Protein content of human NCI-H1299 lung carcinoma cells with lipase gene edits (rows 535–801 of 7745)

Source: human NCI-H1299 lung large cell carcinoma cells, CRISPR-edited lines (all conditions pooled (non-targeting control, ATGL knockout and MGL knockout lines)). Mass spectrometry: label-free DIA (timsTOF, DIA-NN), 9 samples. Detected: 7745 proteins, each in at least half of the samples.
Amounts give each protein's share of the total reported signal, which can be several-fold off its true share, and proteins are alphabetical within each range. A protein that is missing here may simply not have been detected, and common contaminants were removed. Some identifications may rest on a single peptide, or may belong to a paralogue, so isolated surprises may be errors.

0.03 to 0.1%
- ABCF1 (ATP-binding cassette sub-family F member 1) [Q8NE71]
- ACAT1 (Acetyl-CoA acetyltransferase, mitochondrial) [P24752]
- ACSL4 (Long-chain-fatty-acid--CoA ligase 4) [O60488]
- ACTR3 (Actin-related protein 3) [P61158]
- ADH5 (Alcohol dehydrogenase class-3) [P11766]
- AIMP1 (Aminoacyl tRNA synthase complex-interacting multifunctional protein 1) [Q12904]
- ALDH18A1 (Delta-1-pyrroline-5-carboxylate synthase) [P54886]
- API5 (Apoptosis inhibitor 5) [Q9BZZ5]
- ARCN1 (Coatomer subunit delta) [P48444]
- ARF4 (ADP-ribosylation factor 4) [P18085]
- ARL3 (ADP-ribosylation factor-like protein 3) [P36405]
- ARPC5L (Actin-related protein 2/3 complex subunit 5-like protein) [Q9BPX5]
- ATAD3B (ATPase family AAA domain-containing protein 3B) [Q5T9A4]
- ATOX1 (Copper transport protein ATOX1) [O00244]
- BCLAF1 (Bcl-2-associated transcription factor 1) [Q9NYF8]
- BUB3 (Mitotic checkpoint protein BUB3) [O43684]
- CALU (Calumenin) [O43852]
- CAPRIN1 (Caprin-1) [Q14444]
- CAPZB (F-actin-capping protein subunit beta) [P47756]
- CHRAC1 (Chromatin accessibility complex protein 1) [Q9NRG0]
- CNN3 (Calponin-3) [Q15417]
- CNPY2 (Protein canopy homolog 2) [Q9Y2B0]
- CORO1C (Coronin-1C) [Q9ULV4]
- COX6C (Cytochrome c oxidase subunit 6C) [P09669]
- CTSD (Cathepsin D) [P07339]
- CYRIB (CYFIP-related Rac1 interactor B) [Q9NUQ9]
- DAD1 (Dolichyl-diphosphooligosaccharide--protein glycosyltransferase subunit DAD1) [P61803]
- DDX17 (Probable ATP-dependent RNA helicase DDX17) [Q92841]
- DEK (Protein DEK) [P35659]
- DERL1 (Derlin-1) [Q9BUN8]
- DRAP1 (Dr1-associated corepressor) [Q14919]
- DSTN (Destrin) [P60981]
- DYNLL1 (Dynein light chain 1, cytoplasmic) [P63167]
- EFTUD2 (116 kDa U5 small nuclear ribonucleoprotein component) [Q15029]
- EIF2S1 (Eukaryotic translation initiation factor 2 subunit 1) [P05198]
- EIF2S2 (Eukaryotic translation initiation factor 2 subunit 2) [P20042]
- EIF3G (Eukaryotic translation initiation factor 3 subunit G) [O75821]
- EIF3M (Eukaryotic translation initiation factor 3 subunit M) [Q7L2H7]
- EIF4B (Eukaryotic translation initiation factor 4B) [P23588]
- EIF4E (Eukaryotic translation initiation factor 4E) [P06730]
- EIF4G2 (Eukaryotic translation initiation factor 4 gamma 2) [P78344]
- EIF5 (Eukaryotic translation initiation factor 5) [P55010]
- EPRS1 (Bifunctional glutamate/proline--tRNA ligase) [P07814]
- FEN1 (Flap endonuclease 1) [P39748]
- FKBP2 (Peptidyl-prolyl cis-trans isomerase FKBP2) [P26885]
- FKBP3 (Peptidyl-prolyl cis-trans isomerase FKBP3) [Q00688]
- FKBP4 (Peptidyl-prolyl cis-trans isomerase FKBP4) [Q02790]
- FXR1 (RNA-binding protein FXR1) [P51114]
- GART (Trifunctional purine biosynthetic protein adenosine-3) [P22102]
- GCN1 (Stalled ribosome sensor GCN1) [Q92616]
- GLUD1 (Glutamate dehydrogenase 1, mitochondrial) [P00367]
- GOT1 (Aspartate aminotransferase, cytoplasmic) [P17174]
- GSTP1 (Glutathione S-transferase P) [P09211]
- GTPBP4 (GTP-binding protein 4) [Q9BZE4]
- HADHA (Trifunctional enzyme subunit alpha, mitochondrial) [P40939]
- HADHB (Trifunctional enzyme subunit beta, mitochondrial) [P55084]
- HLA-B (HLA class I histocompatibility antigen, B alpha chain) [P01889]
- HMGA2 (High mobility group protein HMGI-C) [P52926]
- HMGB3 (High mobility group protein B3) [O15347]
- HMGN2 (Non-histone chromosomal protein HMG-17) [P05204]
- HNRNPH2 (Heterogeneous nuclear ribonucleoprotein H2) [P55795]
- HP1BP3 (Heterochromatin protein 1-binding protein 3) [Q5SSJ5]
- IDH1 (Isocitrate dehydrogenase [NADP] cytoplasmic) [O75874]
- IPO4 (Importin-4) [Q8TEX9]
- IPO7 (Importin-7) [O95373]
- KRT8 (Keratin, type II cytoskeletal 8) [P05787]
- LACTB2 (Endoribonuclease LACTB2) [Q53H82]
- LARP1 (La-related protein 1) [Q6PKG0]
- LETM1 (Mitochondrial proton/calcium exchanger protein) [O95202]
- LMAN2 (Vesicular integral-membrane protein VIP36) [Q12907]
- MAT2A (S-adenosylmethionine synthase isoform type-2) [P31153]
- MRPL12 (Large ribosomal subunit protein bL12m) [P52815]
- MTCH2 (Mitochondrial carrier homolog 2) [Q9Y6C9]
- NASP (Nuclear autoantigenic sperm protein) [P49321]
- NDUFS3 (NADH dehydrogenase [ubiquinone] iron-sulfur protein 3, mitochondrial) [O75489]
- NOLC1 (Nucleolar and coiled-body phosphoprotein 1) [Q14978]
- NOP58 (Nucleolar protein 58) [Q9Y2X3]
- NRAS (GTPase NRas) [P01111]
- NUTF2 (Nuclear transport factor 2) [P61970]
- OGA (Protein O-GlcNAcase) [O60502]
- PAFAH1B2 (Platelet-activating factor acetylhydrolase IB subunit alpha2) [P68402]
- PDCD6IP (Programmed cell death 6-interacting protein) [Q8WUM4]
- PEPD (Xaa-Pro dipeptidase) [P12955]
- PFDN6 (Prefoldin subunit 6) [O15212]
- PFKP (ATP-dependent 6-phosphofructokinase, platelet type) [Q01813]
- PFN2 (Profilin-2) [P35080]
- PGRMC2 (Membrane-associated progesterone receptor component 2) [O15173]
- PRPF8 (Pre-mRNA-processing-splicing factor 8) [Q6P2Q9]
- PSMA2 (Proteasome subunit alpha type-2) [P25787]
- PSMA3 (Proteasome subunit alpha type-3) [P25788]
- PSMD6 (26S proteasome non-ATPase regulatory subunit 6) [Q15008]
- PSME1 (Proteasome activator complex subunit 1) [Q06323]
- PTMS (Parathymosin) [P20962]
- PUF60 (Poly(U)-binding-splicing factor PUF60) [Q9UHX1]
- RAB33B (Ras-related protein Rab-33B) [Q9H082]
- RAD23B (UV excision repair protein RAD23 homolog B) [P54727]
- RPL19 (Large ribosomal subunit protein eL19) [P84098]
- RPL36AL (Ribosomal protein eL42-like) [Q969Q0]
- S100A10 (Protein S100-A10) [P60903]
- S100A11 (Protein S100-A11) [P31949]
- SAP18 (Histone deacetylase complex subunit SAP18) [O00422]
- SEC24C (Protein transport protein Sec24C) [P53992]
- SEC61B (Protein transport protein Sec61 subunit beta) [P60468]
- SEPTIN9 (Septin-9) [Q9UHD8]
- SRP9 (Signal recognition particle 9 kDa protein) [P49458]
- SRRM2 (Serine/arginine repetitive matrix protein 2) [Q9UQ35]
- STAT1 (Signal transducer and activator of transcription 1-alpha/beta) [P42224]
- SUGT1 (Protein SGT1 homolog) [Q9Y2Z0]
- SUMO1 (Small ubiquitin-related modifier 1) [P63165]
- SUPT16H (FACT complex subunit SPT16) [Q9Y5B9]
- SURF4 (Surfeit locus protein 4) [O15260]
- TALDO1 (Transaldolase) [P37837]
- TBCA (Tubulin-specific chaperone A) [O75347]
- TBCB (Tubulin-folding cofactor B) [Q99426]
- TCEA1 (Transcription elongation factor A protein 1) [P23193]
- TMA7 (Translation machinery-associated protein 7) [Q9Y2S6]
- TPT1 (Translationally-controlled tumor protein) [P13693]
- TSFM (Elongation factor Ts, mitochondrial) [P43897]
- TTC1 (Tetratricopeptide repeat protein 1) [Q99614]
- TUBA1A (Tubulin alpha-1A chain) [Q71U36]
- U2AF2 (Splicing factor U2AF 65 kDa subunit) [P26368]
- UBE2C (Ubiquitin-conjugating enzyme E2 C) [O00762]
- UBE2L3 (Ubiquitin-conjugating enzyme E2 L3) [P68036]
- UGP2 (UTP--glucose-1-phosphate uridylyltransferase) [Q16851]
- URM1 (Ubiquitin-related modifier 1) [Q9BTM9]
- UROD (Uroporphyrinogen decarboxylase) [P06132]
- VAPA (Vesicle-associated membrane protein-associated protein A) [Q9P0L0]
- VARS1 (Valine--tRNA ligase) [P26640]
- VASP (Vasodilator-stimulated phosphoprotein) [P50552]
- VRK1 (Serine/threonine-protein kinase VRK1) [Q99986]
- VTA1 (Vacuolar protein sorting-associated protein VTA1 homolog) [Q9NP79]
- YARS1 (Tyrosine--tRNA ligase, cytoplasmic) [P54577]
- ZNF207 (BUB3-interacting and GLEBS motif-containing protein ZNF207) [O43670]

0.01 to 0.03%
- AARS1 (Alanine--tRNA ligase, cytoplasmic) [P49588]
- ABCF2 (ATP-binding cassette sub-family F member 2) [Q9UG63]
- ADSS2 (Adenylosuccinate synthetase isozyme 2) [P30520]
- AK2 (Adenylate kinase 2, mitochondrial) [P54819]
- AKAP12 (A-kinase anchor protein 12) [Q02952]
- AP2B1 (AP-2 complex subunit beta) [P63010]
- ATP2A2 (Sarcoplasmic/endoplasmic reticulum calcium ATPase 2) [P16615]
- BCCIP (BRCA2 and CDKN1A-interacting protein) [Q9P287]
- BLVRB (Flavin reductase (NADPH)) [P30043]
- BZW2 (eIF5-mimic protein 1) [Q9Y6E2]
- CAD (Multifunctional protein CAD) [P27708]
- CAPN2 (Calpain-2 catalytic subunit) [P17655]
- CARS1 (Cysteine--tRNA ligase, cytoplasmic) [P49589]
- CBR1 (Carbonyl reductase [NADPH] 1) [P16152]
- CD44 (CD44 antigen) [P16070]
- CLUH (Clustered mitochondria protein homolog) [O75153]
- CNDP2 (Cytosolic non-specific dipeptidase) [Q96KP4]
- COPB1 (Coatomer subunit beta) [P53618]
- COPB2 (Coatomer subunit beta') [P35606]
- COPS4 (COP9 signalosome complex subunit 4) [Q9BT78]
- COPZ1 (Coatomer subunit zeta-1) [P61923]
- CTTN (Src substrate cortactin) [Q14247]
- DCTN2 (Dynactin subunit 2) [Q13561]
- DCTPP1 (dCTP pyrophosphatase 1) [Q9H773]
- DDX1 (ATP-dependent RNA helicase DDX1) [Q92499]
- DNAJB1 (DnaJ homolog subfamily B member 1) [P25685]
- DNM1L (Dynamin-1-like protein) [O00429]
- DTYMK (Thymidylate kinase) [P23919]
- EHD1 (EH domain-containing protein 1) [Q9H4M9]
- EIF2B3 (Translation initiation factor eIF2B subunit gamma) [Q9NR50]
- EIF3L (Eukaryotic translation initiation factor 3 subunit L) [Q9Y262]
- ETFA (Electron transfer flavoprotein subunit alpha, mitochondrial) [P13804]
- GARS1 (Glycine--tRNA ligase) [P41250]
- GLRX5 (Glutaredoxin-related protein 5, mitochondrial) [Q86SX6]
- GNAI3 (Guanine nucleotide-binding protein G(i) subunit alpha-3) [P08754]
- GOT2 (Aspartate aminotransferase, mitochondrial) [P00505]
- GSR (Glutathione reductase, mitochondrial) [P00390]
- GSS (Glutathione synthetase) [P48637]
- GTF2I (General transcription factor II-I) [P78347]
- HAT1 (Histone acetyltransferase type B catalytic subunit) [O14929]
- HDGF (Hepatoma-derived growth factor) [P51858]
- HEXB (Beta-hexosaminidase subunit beta) [P07686]
- HMGB2 (High mobility group protein B2) [P26583]
- HNRNPR (Heterogeneous nuclear ribonucleoprotein R) [O43390]
- HNRNPUL1 (Heterogeneous nuclear ribonucleoprotein U-like protein 1) [Q9BUJ2]
- IGF2BP3 (Insulin-like growth factor 2 mRNA-binding protein 3) [O00425]
- IPO5 (Importin-5) [O00410]
- ITGA3 (Integrin alpha-3) [P26006]
- ITPA (Inosine triphosphate pyrophosphatase) [Q9BY32]
- LAMP2 (Lysosome-associated membrane glycoprotein 2) [P13473]
- LRRC47 (Leucine-rich repeat-containing protein 47) [Q8N1G4]
- LTA4H (Leukotriene A-4 hydrolase) [P09960]
- LYAR (Cell growth-regulating nucleolar protein) [Q9NX58]
- LYPLA1 (Acyl-protein thioesterase 1) [O75608]
- MAPK1 (Mitogen-activated protein kinase 1) [P28482]
- MCM4 (DNA replication licensing factor MCM4) [P33991]
- MOB1B/MOB1A (MOB kinase activator 1B) [Q7L9L4]
- MRPS34 (Small ribosomal subunit protein mS34) [P82930]
- MTREX (Exosome RNA helicase MTR4) [P42285]
- MYBBP1A (Myb-binding protein 1A) [Q9BQG0]
- MYOF (Myoferlin) [Q9NZM1]
- NAMPT (Nicotinamide phosphoribosyltransferase) [P43490]
- NHP2 (H/ACA ribonucleoprotein complex subunit 2) [Q9NX24]
- NIBAN2 (Protein Niban 2) [Q96TA1]
- NSF (Vesicle-fusing ATPase) [P46459]
- NSFL1C (NSFL1 cofactor p47) [Q9UNZ2]
- NUP93 (Nuclear pore complex protein Nup93) [Q8N1F7]
- OCIAD1 (OCIA domain-containing protein 1) [Q9NX40]
- OSTC (Oligosaccharyltransferase complex subunit OSTC) [Q9NRP0]
- PAFAH1B1 (Platelet-activating factor acetylhydrolase IB subunit beta) [P43034]
- PCMT1 (Protein-L-isoaspartate(D-aspartate) O-methyltransferase) [P22061]
- PDHA1 (Pyruvate dehydrogenase E1 component subunit alpha, somatic form, mitochondrial) [P08559]
- PDLIM7 (PDZ and LIM domain protein 7) [Q9NR12]
- PGAM5 (Serine/threonine-protein phosphatase PGAM5, mitochondrial) [Q96HS1]
- PGM2 (Phosphopentomutase) [Q96G03]
- PGRMC1 (Membrane-associated progesterone receptor component 1) [O00264]
- PHGDH (D-3-phosphoglycerate dehydrogenase) [O43175]
- POLE3 (DNA polymerase epsilon subunit 3) [Q9NRF9]
- POR (NADPH--cytochrome P450 reductase) [P16435]
- PRMT1 (Protein arginine N-methyltransferase 1) [Q99873]
- PRMT5 (Protein arginine N-methyltransferase 5) [O14744]
- PRPF19 (Pre-mRNA-processing factor 19) [Q9UMS4]
- PRPF6 (Pre-mRNA-processing factor 6) [O94906]
- PSMB2 (Proteasome subunit beta type-2) [P49721]
- PSMC4 (26S proteasome regulatory subunit 6B) [P43686]
- PSMC5 (26S proteasome regulatory subunit 8) [P62195]
- PSMC6 (26S proteasome regulatory subunit 10B) [P62333]
- PSMD1 (26S proteasome non-ATPase regulatory subunit 1) [Q99460]
- PSMD5 (26S proteasome non-ATPase regulatory subunit 5) [Q16401]
- QARS1 (Glutamine--tRNA ligase) [P47897]
- RAB2A (Ras-related protein Rab-2A) [P61019]
- RBM14 (RNA-binding protein 14) [Q96PK6]
- RBM4 (RNA-binding protein 4) [Q9BWF3]
- RCC2 (Protein RCC2) [Q9P258]
- RDX (Radixin) [P35241]
- RPA1 (Replication protein A 70 kDa DNA-binding subunit) [P27694]
- RPA2 (Replication protein A 32 kDa subunit) [P15927]
- RPA3 (Replication protein A 14 kDa subunit) [P35244]
- RPL38 (Large ribosomal subunit protein eL38) [P63173]
- RPN2 (Dolichyl-diphosphooligosaccharide--protein glycosyltransferase subunit 2) [P04844]
- RRM2 (Ribonucleoside-diphosphate reductase subunit M2) [P31350]
- RRP1 (Ribosomal RNA processing protein 1 homolog A) [P56182]
- RRS1 (Ribosome biogenesis regulatory protein homolog) [Q15050]
- SARS1 (Serine--tRNA ligase, cytoplasmic) [P49591]
- SEC11A (Signal peptidase complex catalytic subunit SEC11A) [P67812]
- SEC23B (Protein transport protein Sec23B) [Q15437]
- SF3A3 (Splicing factor 3A subunit 3) [Q12874]
- SHMT2 (Serine hydroxymethyltransferase, mitochondrial) [P34897]
- SLC3A2 (Amino acid transporter heavy chain SLC3A2) [P08195]
- SMAD3 (Mothers against decapentaplegic homolog 3) [P84022]
- SMARCA1 (SWI/SNF-related matrix-associated actin-dependent regulator of chromatin subfamily A member 1) [P28370]
- SNRNP200 (U5 small nuclear ribonucleoprotein 200 kDa helicase) [O75643]
- SNRPA1 (U2 small nuclear ribonucleoprotein A') [P09661]
- SNRPD1 (Small nuclear ribonucleoprotein Sm D1) [P62314]
- SPTAN1 (Spectrin alpha chain, non-erythrocytic 1) [Q13813]
- SSR4 (Translocon-associated protein subunit delta) [P51571]
- STOML2 (Stomatin-like protein 2, mitochondrial) [Q9UJZ1]
- STT3A (Dolichyl-diphosphooligosaccharide--protein glycosyltransferase subunit STT3A) [P46977]
- TIMM23 (Mitochondrial import inner membrane translocase subunit Tim23) [O14925]
- TNPO1 (Transportin-1) [Q92973]
- TOMM5 (Mitochondrial import receptor subunit TOM5 homolog) [Q8N4H5]
- TOMM6 (Mitochondrial import receptor subunit TOM6 homolog) [Q96B49]
- TPD52L2 (Tumor protein D54) [O43399]
- TRAPPC3 (Trafficking protein particle complex subunit 3) [O43617]
- TRIM25 (E3 ubiquitin/ISG15 ligase TRIM25) [Q14258]
- UBA2 (SUMO-activating enzyme subunit 2) [Q9UBT2]
- UBE2M (NEDD8-conjugating enzyme Ubc12) [P61081]
- UFD1 (Ubiquitin recognition factor in ER-associated degradation protein 1) [Q92890]
- UFL1 (E3 UFM1-protein ligase 1) [O94874]
- UQCRC2 (Cytochrome b-c1 complex subunit 2, mitochondrial) [P22695]
- USP10 (Ubiquitin carboxyl-terminal hydrolase 10) [Q14694]
- VAT1 (Synaptic vesicle membrane protein VAT-1 homolog) [Q99536]
- WDR77 (Methylosome protein WDR77) [Q9BQA1]
- XRN2 (5'-3' exoribonuclease 2) [Q9H0D6]